Mus musculus Arhgap35 Rho GTPase-activating protein 35

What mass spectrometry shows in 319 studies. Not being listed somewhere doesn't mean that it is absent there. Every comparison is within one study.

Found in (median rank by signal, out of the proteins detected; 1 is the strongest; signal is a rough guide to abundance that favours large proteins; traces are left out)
* embryo head	rank 420 of 7400 (1 study)
* thalamus	rank 660 of 8800 (1 study)
* cortical neurons (Mus musculus with West Nile virus)	rank 490 of 4800 (1 study)
* MIN6 cells	rank 770 of 8300 (1 study)
* muscle stem cells	rank 710 of 5900 (2 studies, 410 to 1000)
* calvaria	rank 640 of 4600 (1 study)
* primary neurons	rank 1000 of 9200 (1 study)
* MH22a cells	rank 890 of 6300 (1 study)
* spinal cord stem cell cultures	rank 850 of 4900 (1 study)
* cortical astrocytes	rank 1100 of 6500 (1 study)
* cortical neurons	rank 940 of 4900 (9 studies, middle half 840 to 1800)
* cultured hippocampal neurons	rank 990 of 4400 (1 study)
* prefrontal cortex	rank 1100 of 5600 (4 studies, 560 to 1500)
* cerebral cortex	rank 1200 of 5000 (13 studies, middle half 1100 to 2000)
* mesangial cells	rank 980 of 3500 (1 study)
* glomeruli	rank 1700 of 9700 (1 study)
* neocortex	rank 1200 of 5100 (1 study)
* tendon	rank 840 of 2300 (1 study)
* somites	rank 1600 of 7500 (1 study)
* embryonic cerebral cortex	rank 1400 of 6200 (2 studies, 910 to 1900)
* posterior presomitic mesoderm	rank 1500 of 7400 (1 study)
* anterior presomitic mesoderm	rank 1600 of 7500 (1 study)
* B16-F10 cells	rank 1600 of 7400 (1 study)
* brain	rank 1400 of 5600 (37 studies, middle half 990 to 1800)
* nucleus accumbens	rank 1400 of 5400 (1 study)
* Hepa 1-6 cells	rank 1800 of 7800 (1 study)
* hippocampal neurons	rank 1800 of 7300 (2 studies, 1700 to 2000)
* E0771 cells	rank 1700 of 6000 (1 study)
* corpus callosum	rank 1600 of 5100 (2 studies, 1500 to 1700)
* striatum	rank 1700 of 5700 (7 studies, 650 to 2900)
* peripheral nerve	rank 1200 of 2900 (1 study)
* kidney glomerulus	rank 2100 of 8800 (1 study)
* mixed forebrain culture	rank 1300 of 3300 (1 study)
* ventral tegmental area	rank 1300 of 3200 (1 study)
* hippocampus	rank 1600 of 4500 (35 studies, middle half 1100 to 2100)
* cortico-hippocampal neurons	rank 1400 of 3800 (1 study)
* midbrain	rank 1700 of 5100 (1 study)
* retinal progenitor cells	rank 1600 of 4700 (1 study)
* podocytes	rank 1800 of 5500 (2 studies, 1600 to 2000)
* frontal cortex	rank 1900 of 5400 (2 studies, 1400 to 2300)
* cortex	rank 1700 of 4200 (1 study)
* B16 cells	rank 1900 of 5600 (1 study)
* forebrain	rank 2300 of 7600 (1 study)
* hypothalamus	rank 2100 of 6200 (6 studies, 1100 to 3500)
* fibroblasts	rank 2400 of 7900 (1 study)
* cortical cultures (Mus musculus with Human alphaherpesvirus 1)	rank 1700 of 4100 (1 study)
* dorsal root ganglion	rank 2400 of 7900 (3 studies, 1500 to 3600)
* NSC-34 cells	rank 2200 of 6300 (1 study)
* head	rank 2100 of 5800 (1 study)
* liver endothelial cells	rank 1800 of 4100 (1 study)
* medial prefrontal cortex	rank 1400 of 2400 (1 study)
* embryo	rank 2200 of 5700 (1 study)
* cortical cultures	rank 1900 of 4200 (1 study)
* neural stem cells	rank 1900 of 4000 (3 studies, 1200 to 2700)
* colon epithelial cells	rank 2600 of 7300 (2 studies, 1900 to 3300)
* spermatogonia	rank 2600 of 7300 (1 study)
* olfactory bulb	rank 1800 of 3600 (3 studies, 1600 to 2000)
* cerebellum	rank 2300 of 5500 (9 studies, middle half 1800 to 3300)
* lung fibroblasts	rank 2700 of 7100 (1 study)
* dentate gyrus	rank 2200 of 4700 (1 study)
* spinal cord neural stem cells	rank 2400 of 5400 (1 study)
* pericytes	rank 2300 of 5000 (1 study)
* brainstem	rank 2400 of 5000 (2 studies, 1900 to 2800)
* sciatic nerve	rank 2800 of 6700 (4 studies, 790 to 3500)
* heart left ventricle	rank 2400 of 5100 (2 studies, 2100 to 2800)
* spinal cord	rank 2000 of 3300 (3 studies, 1700 to 2100)
* inhibitory forebrain neurons	rank 2100 of 3800 (1 study)
* lung tumor	rank 2400 of 4400 (1 study)
* embryonic fibroblasts	rank 2900 of 6500 (17 studies, middle half 2700 to 3200)
* retina	rank 3000 of 6700 (4 studies, 1300 to 4500)
* skin fibroblasts	rank 2700 of 5400 (1 study)
* tenocytes	rank 2900 of 6200 (1 study)
* gonadal adipose tissue	rank 3000 of 6400 (1 study)
* neural retina	rank 2900 of 6200 (2 studies, 2600 to 3300)
* pelvis	rank 2900 of 6100 (1 study)
* large intestine	rank 3200 of 7300 (1 study)
* embryonic stem cells	rank 2800 of 5500 (12 studies, middle half 2700 to 3300)
* cardiac outflow tract	rank 3000 of 6200 (1 study)
* subcutaneous white adipose tissue	rank 3000 of 6100 (1 study)
* brown adipose tissue	rank 3000 of 6300 (2 studies, 1000 to 5000)
* testis	rank 3500 of 8400 (3 studies, 3400 to 4700)
* liver	rank 2900 of 5700 (40 studies, middle half 2200 to 3500)
* N9 microglia	rank 3100 of 6300 (1 study)
* NIH-3T3 cells	rank 3200 of 6200 (4 studies, 2700 to 3200)
* astrocytes	rank 3300 of 6800 (2 studies, 2700 to 4000)
* glomerular endothelial cells	rank 2600 of 4000 (1 study)
* primary myoblasts	rank 3100 of 6000 (1 study)
* small intestine	rank 2900 of 5200 (1 study)
* kidney	rank 3300 of 6600 (11 studies, middle half 2700 to 4100)
* pancreatic islets	rank 3800 of 8400 (3 studies, 1600 to 3800)
* cancer-associated fibroblasts	rank 3000 of 5500 (1 study)
* C2C12 cells	rank 3200 of 6100 (2 studies, 3200 to 3300)
* forearm bone	rank 3300 of 6400 (1 study)
* lung adenocarcinoma cells	rank 3100 of 5500 (1 study)
* hepatocytes	rank 3600 of 7700 (2 studies, 2500 to 4800)
* lung	rank 3400 of 6600 (11 studies, middle half 2300 to 3900)
* bEnd.3 cells	rank 3100 of 5600 (1 study)
* hippocampal CA pyramidal cell layer	rank 2600 of 3800 (1 study)
* spermatocytes	rank 3600 of 7000 (1 study)
* colon	rank 4000 of 8200 (2 studies, 3300 to 4600)
* CLU177 cells	rank 2800 of 4100 (1 study)
* calvarial osteoblasts	rank 3100 of 4800 (1 study)
* neuroblastoma tumor	rank 4000 of 8200 (2 studies, 3900 to 4200)
* LLC cells	rank 3300 of 5500 (1 study)
* cortical GFP-negative cells	rank 3100 of 4700 (1 study)
* LM3 cells	rank 3400 of 5800 (1 study)
* glomerulus	rank 3300 of 5100 (2 studies, 2500 to 4100)
* heart	rank 3700 of 6500 (3 studies, 1100 to 4000)
* pluripotent stem cells	rank 3900 of 7000 (1 study)
* liver sinusoidal endothelial cells	rank 3800 of 6500 (1 study)
* forebrain excitatory neurons	rank 3300 of 4700 (1 study)
* stomach	rank 4200 of 7700 (3 studies, 2700 to 4800)
* gastruloids	rank 3400 of 5000 (1 study)
* round spermatids	rank 4100 of 7000 (1 study)
* subcutaneous adipose tissue	rank 4600 of 8700 (1 study)
* small cell lung cancer cells	rank 3800 of 5700 (1 study)
* left atrium	rank 3700 of 5500 (1 study)
* thoracic aorta	rank 4500 of 7900 (1 study)
* visceral adipose tissue	rank 4800 of 8700 (1 study)
* CD8+ T cells	rank 4500 of 7700 (2 studies, 3900 to 5100)
* ovary	rank 4300 of 6900 (2 studies, 4000 to 4600)
* femur	rank 4100 of 6200 (1 study)
* spleen	rank 4600 of 7500 (3 studies, 2800 to 4800)
* adipose tissue	rank 4300 of 6500 (1 study)
* hepatoma cells	rank 5000 of 8600 (1 study)
* colon epithelium (Mus musculus with Citrobacter rodentium)	rank 4400 of 6300 (1 study)
* pancreatic cancer cells	rank 4700 of 7100 (1 study)

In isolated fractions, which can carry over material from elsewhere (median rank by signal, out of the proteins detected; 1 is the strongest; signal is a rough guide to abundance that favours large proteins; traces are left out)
* cerebral cortex, synaptoneurosomes	rank 720 of 8600 (1 study)
* brain endothelial cells, extracellular vesicles	rank 750 of 4900 (1 study)
* brain and spinal cord, myelin	rank 830 of 4400 (1 study)
* brain, synaptoneurosomes	rank 940 of 4300 (1 study)
* brain, membranes	rank 1000 of 4300 (2 studies, 780 to 1300)
* cortical neuron neurites, neurites	rank 1100 of 4500 (1 study)
* hippocampus, synaptosomes	rank 1200 of 4800 (1 study)
* cerebral cortex, synaptosomes	rank 1200 of 4800 (1 study)
* striatum, synaptosomes	rank 2100 of 7800 (1 study)

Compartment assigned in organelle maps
* cytoplasm	liver

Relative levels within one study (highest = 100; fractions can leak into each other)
* mesangial cells 100, podocytes 33, glomerular endothelial cells 18
* brain 100, liver 55, kidney 47
* brain 100, liver 46, kidney 38
* brain 100, lung 44, small intestine 36, stomach 34, down to bone marrow 20
* dorsal root ganglion 100, dorsal spinal cord 99, sciatic nerve 86, paw skin 30
* fractions of neural stem cells: cytosol 100, whole 91, nucleus 45

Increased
* mouse E14Tg2a embryonic stem cells; serum/LIF steady state vs 2iL ground state: 1.5-fold (n=3)
* mouse E14Tg2a embryonic stem cells; 2iL to serum/LIF for 1 day vs 2iL: 1.9-fold (n=3)
* mouse E14Tg2a embryonic stem cells; 2iL to serum/LIF for 3 days vs 2iL: 1.6-fold (n=3)
* mouse embryonic stem cell-derived gastruloids; 48 h vs 0 h: 1.8-fold (n=3)
* mouse embryonic stem cell-derived gastruloids; 72 h vs 0 h: 1.7-fold (n=3)
* mouse embryonic stem cell-derived gastruloids; 96 h vs 0 h: 1.6-fold (n=3)
* mouse embryonic stem cell-derived gastruloids; 120 h vs 0 h: 1.7-fold (n=3)
* mouse kidney medullary (KM) cells; ethanol vs untreated, in wild-type cells: 3.2-fold (n=3)
* mouse kidney medullary (KM) cells; ethanol vs untreated, in Bbs4 knockout cells: 5.8-fold (n=3)
* neocortex lysate of CD-1 mice; E15.5 vs E14: 1.6-fold (n=3)
* sorted male germ cells from mouse testis; round spermatids vs late diplotene spermatocytes: 1.6-fold (n=3)

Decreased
* EpCAM+ colonic epithelial cells sorted from distal colon of C57BL/6 mice; wild-type C. rodentium-attached cells (6 dpi) vs uninfected: 1.4-fold (n=3)
* EpCAM+ colonic epithelial cells sorted from distal colon of C57BL/6 mice; CRM12 C. rodentium-attached cells (6 dpi) vs uninfected: 1.5-fold (n=3)
* intestinal epithelial cells isolated from the colon of mice; wild-type Citrobacter rodentium infection vs uninfected: 1.4-fold (n=2)
* liver of mice; liver-specific Lonp1 knockout vs wild type: 1.8-fold (n=3)
* in vitro cultured undifferentiated spermatogonia from mouse testis; retinoic acid (36 h) vs untreated: 1.3-fold (n=3)

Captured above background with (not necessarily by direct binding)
* streptavidin pull-downs from brainstem of adult mice; TH-Cre;Rosa26-TurboID biotinylated-protein pull-down vs wild-type without TurboID: 2.1-fold (n=3)
* streptavidin pull-downs of biotinylated proteins from mouse im-PSC-C2 pancreatic fibroblasts; BirA*-p130Cas proximity labelling vs BirA* alone: quantified only in p130Cas bait (n=3)
* streptavidin pull-downs from somatosensory cortex of Tlx3-Cre mice (layer 5 IT neurons); PSD-targeted TurboID vs no TurboID: 3-fold (n=2)
* streptavidin pull-downs from somatosensory cortex of Sim1-Cre mice (layer 5 PT neurons); PSD-targeted TurboID vs no TurboID: 2.1-fold (n=2)
* streptavidin pull-downs of APEX2-biotinylated proteins from the striatum of adult mice with Anxa1-Cre-targeted dopamine axons; Anxa1-Cre APEX2 pull-down vs Cre-negative control, Lrrk2 G2019S vehicle: 12-fold (n=3)

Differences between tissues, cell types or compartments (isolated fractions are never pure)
* Mus musculus; brain capillary fraction vs whole brain lysate: 2.4-fold lower (n=4)
* Mus musculus; isolated brain endothelial cells vs full brain tissue: 6.4-fold lower (n=4)
* Mus musculus; GFP-positive interneurons vs GFP-negative cells, both from sham mice: 14-fold higher (n=6)
* Mus musculus; kidney vs brain: 2.1-fold lower (n=2)
* Mus musculus; kidney vs brain: 2.7-fold lower (n=2)
* Mus musculus nuclear extract; kidney vs liver, ZT4: 1.7-fold lower (n=3)
* Mus musculus nuclear extract; kidney vs liver, ZT7: 1.8-fold lower (n=3)
* Mus musculus; liver vs brain: 1.8-fold lower (n=2)
* Mus musculus; liver vs brain: 2.2-fold lower (n=2)
* Mus musculus; mesangial cells vs endothelial cells: 5.4-fold higher (n=5)
* mouse neural stem cells; nucleus vs whole cell input: 2-fold lower (n=4)
* mouse neural stem cells; nucleus vs cytosol: 2.2-fold lower (n=4)

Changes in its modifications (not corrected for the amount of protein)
* S1106 phosphorylation (Q91YM2): mouse 3T3-L1 adipocytes differentiated in culture; dexamethasone vs untreated, both insulin-stimulated: 3.7-fold lower (n=4)
* S1127 phosphorylation (Q91YM2): mouse 3T3-L1 adipocytes differentiated in culture; dexamethasone vs untreated, both unstimulated: 4.3-fold lower (n=4)
* S1134 phosphorylation (Q91YM2): quiescent primary lung fibroblasts from mice, grown to confluence in culture; 32 °C vs 37 °C, both in 350 mOsm/l medium: 1.5-fold higher (n=2)
* S1136 phosphorylation (Q91YM2): quiescent primary lung fibroblasts from mice, grown to confluence in culture; 32 °C vs 37 °C, both in 350 mOsm/l medium: 1.7-fold higher (n=2)
* S1150 phosphorylation (Q91YM2): mouse NMuMG mammary epithelial cells stably expressing the indicated construct; Fgfr2 lacking exon 18 overexpression vs GFP: 3.6-fold higher (n=4)
* S1150 phosphorylation (Q91YM2): mouse NMuMG mammary epithelial cells stably expressing the indicated construct; Fgfr2 lacking exon 18 vs full-length Fgfr2: 3.9-fold higher (n=4)
* S1150 phosphorylation (Q91YM2): mouse NMuMG mammary epithelial cells stably expressing the indicated construct; Fgfr2 lacking exon 18 fused to Bicc1 vs full-length Fgfr2 fused to Bicc1: 2.3-fold higher (n=3)
* S1150 phosphorylation (Q91YM2): isolated pancreatic islets of mice; norepinephrine (30 min) vs untreated: 2.2-fold lower (n=3)
* S1153 phosphorylation (Q91YM2): isolated pancreatic islets of mice; norepinephrine (30 min) vs untreated: 2-fold lower (n=3)
* S1176 phosphorylation (Q91YM2): Erk1-knockout, Erk2-null mouse embryonic stem cells expressing analogue-sensitive Erk2 Q103A and inducible cRAF-ErT2; 4OHT induction of cRAF-ErT2 (2 h) vs non-induced, both with DMSO: 2.1-fold higher (n=3)
* S1176 phosphorylation (Q91YM2): Erk1-knockout, Erk2-null mouse embryonic stem cells expressing analogue-sensitive Erk2 Q103A and inducible cRAF-ErT2; 1-NM-PP1 vs DMSO pretreatment, both with 4OHT induction: 1.8-fold lower (n=3)
* S1179 phosphorylation (Q91YM2): mouse 3T3-L1 adipocytes differentiated in culture; dexamethasone vs untreated, both insulin-stimulated: 2.4-fold lower (n=4)
* S1179 phosphorylation (Q91YM2): mouse 3T3-L1 adipocytes differentiated in culture; dexamethasone vs untreated, both unstimulated: 2.9-fold lower (n=4)
* S589 phosphorylation (Q91YM2): 3T3-L1 adipocytes differentiated in culture from fibroblasts; BCNU and auranofin (2 h) vs untreated, both stimulated with insulin: 1.7-fold higher (n=4)
* S589 phosphorylation (Q91YM2): 3T3-L1 adipocytes differentiated in culture from fibroblasts; insulin stimulation vs no insulin, both untreated: 9.6-fold higher (n=4)
* S589 phosphorylation (Q91YM2): mouse 3T3-L1 adipocytes differentiated in culture; insulin (100 nM, 10 min) vs no insulin, in control cells: 13-fold higher (n=6)
* S589 phosphorylation (Q91YM2): mouse 3T3-L1 adipocytes differentiated in culture; insulin (100 nM, 10 min) vs no insulin, in dexamethasone-treated cells: 14-fold higher (n=4)
* S589 phosphorylation (Q91YM2): mouse 3T3-L1 adipocytes differentiated in culture; insulin (100 nM, 10 min) vs no insulin, in TNF-treated cells: 11-fold higher (n=4)
* S589 phosphorylation (Q91YM2): mouse 3T3-L1 adipocytes differentiated in culture; insulin (100 nM, 10 min) vs no insulin, in MPQ-treated cells: 15-fold higher (n=4); this study has 6 more such comparisons
* S589 phosphorylation (Q91YM2): ULK1/ULK2 double knockout mouse embryonic fibroblasts; HBSS starvation (1 h) vs fed DMEM, in ULK1-re-expressing cells: 1.8-fold lower (n=5)
* S589 phosphorylation (Q91YM2): mouse embryonic stem cells (E14TG2a) differentiated towards epiblast-like cells; 5 min of epiblast-like cell induction vs untreated: 6.2-fold higher (n=4)
* S589 phosphorylation (Q91YM2): mouse embryonic stem cells (E14TG2a) differentiated towards epiblast-like cells; 30 min of epiblast-like cell induction vs untreated: 8.2-fold higher (n=4)
* S589 phosphorylation (Q91YM2): quiescent primary lung fibroblasts from mice, grown to confluence in culture; 32 °C vs 37 °C, both in 350 mOsm/l medium: 2.2-fold lower (n=2)
* S589 phosphorylation (Q91YM2): mouse NMuMG mammary epithelial cells stably expressing the indicated construct; Fgfr2 lacking exon 18 overexpression vs GFP: 3-fold higher (n=4)
* S589 phosphorylation (Q91YM2): mouse NMuMG mammary epithelial cells stably expressing the indicated construct; Fgfr2 lacking exon 18 vs full-length Fgfr2: quantified only in Fgfr2-dE18 (n=4)
* S589 phosphorylation (Q91YM2): mouse NMuMG mammary epithelial cells stably expressing the indicated construct; Fgfr2 lacking exon 18 fused to Bicc1 vs full-length Fgfr2 fused to Bicc1: 2.6-fold higher (n=3)
* S591 phosphorylation (Q91YM2): Erk1-knockout, Erk2-null mouse embryonic stem cells expressing analogue-sensitive Erk2 Q103A and inducible cRAF-ErT2; 4OHT induction of cRAF-ErT2 (2 h) vs non-induced, both with DMSO: 2.9-fold higher (n=3)
* S591 phosphorylation (Q91YM2): hippocampus of adult male C57BL/6N mice; pilocarpine-induced status epilepticus vs mock treatment, both 4 h after, diazepam given to both: 1.8-fold higher (n=4)
* S770 phosphorylation (Q91YM2): mouse 3T3-L1 adipocytes differentiated in culture; antimycin A vs untreated, both insulin-stimulated: 21-fold higher (n=4)
* S770 phosphorylation (Q91YM2): mouse embryonic stem cells grown in SILAC medium; etoposide (0.5 µM, 4 h) vs untreated: 1.6-fold higher (n=2)
* S773 phosphorylation (Q91YM2): mouse 3T3-L1 adipocytes differentiated in culture; antimycin A vs untreated, both insulin-stimulated: 11-fold higher (n=4)
* S773 phosphorylation (Q91YM2): mouse 3T3-L1 adipocytes differentiated in culture; antimycin A vs untreated, both unstimulated: 6.5-fold higher (n=4)
* S773 phosphorylation (Q91YM2): mouse embryonic stem cells grown in SILAC medium; etoposide (0.5 µM, 4 h) vs untreated: 1.5-fold higher (n=2)
* S970 phosphorylation (Q91YM2): mouse 3T3-L1 adipocytes differentiated in culture; LY2090314 (100 nM, 20 min) vs DMSO: 1.6-fold lower (n=4)
* S970 phosphorylation (Q91YM2): quiescent primary lung fibroblasts from mice, grown to confluence in culture; 32 °C vs 37 °C, both in 350 mOsm/l medium: 1.5-fold higher (n=2)
* S975 phosphorylation (Q91YM2): mouse 3T3-L1 adipocytes differentiated in culture; dexamethasone vs untreated, both insulin-stimulated: 2-fold lower (n=4)
* S975 phosphorylation (Q91YM2): mouse 3T3-L1 adipocytes differentiated in culture; dexamethasone vs untreated, both unstimulated: 2.4-fold lower (n=4)
* S975 phosphorylation (Q91YM2): mouse NIH3T3 cell clones stably expressing human Erk1; day 3 vs day 1 after plating, Erk1 R84H: 2-fold higher (n=3)
* T1112 phosphorylation (Q91YM2): mouse 3T3-L1 adipocytes differentiated in culture; dexamethasone vs untreated, both insulin-stimulated: 5.6-fold lower (n=4)
* T1112 phosphorylation (Q91YM2): mouse 3T3-L1 adipocytes differentiated in culture; TNF vs untreated, both insulin-stimulated: 2.1-fold higher (n=4)
* T1173 phosphorylation (Q91YM2): mouse 3T3-L1 adipocytes differentiated in culture; dexamethasone vs untreated, both unstimulated: 2.4-fold lower (n=4)
* T1173 phosphorylation (Q91YM2): Erk1-knockout, Erk2-null mouse embryonic stem cells expressing analogue-sensitive Erk2 Q103A and inducible cRAF-ErT2; 4OHT induction of cRAF-ErT2 (2 h) vs non-induced, both with DMSO: 4.6-fold higher (n=3)
* T1173 phosphorylation (Q91YM2): Erk1-knockout, Erk2-null mouse embryonic stem cells expressing analogue-sensitive Erk2 Q103A and inducible cRAF-ErT2; 1-NM-PP1 vs DMSO pretreatment, both with 4OHT induction: 2.8-fold lower (n=3)
* T771 phosphorylation (Q91YM2): mouse 3T3-L1 adipocytes differentiated in culture; antimycin A vs untreated, both insulin-stimulated: 9.9-fold higher (n=4)
* Y1087 phosphorylation (Q91YM2): hippocampus of adult male C57BL/6N mice; pilocarpine-induced status epilepticus vs mock treatment, both 4 h after, diazepam given to both: 1.3-fold higher (n=4)
* Y1105 phosphorylation (Q91YM2): quiescent primary lung fibroblasts from mice, grown to confluence in culture; 32 °C vs 37 °C, both in 350 mOsm/l medium: 1.5-fold higher (n=2)
* Y1105 phosphorylation (Q91YM2): mouse NMuMG mammary epithelial cells stably expressing the indicated construct; Fgfr2 lacking exon 18 overexpression vs GFP: 2.8-fold higher (n=4)
* Y1105 phosphorylation (Q91YM2): mouse NMuMG mammary epithelial cells stably expressing the indicated construct; Fgfr2 lacking exon 18 vs full-length Fgfr2: 1.9-fold higher (n=4)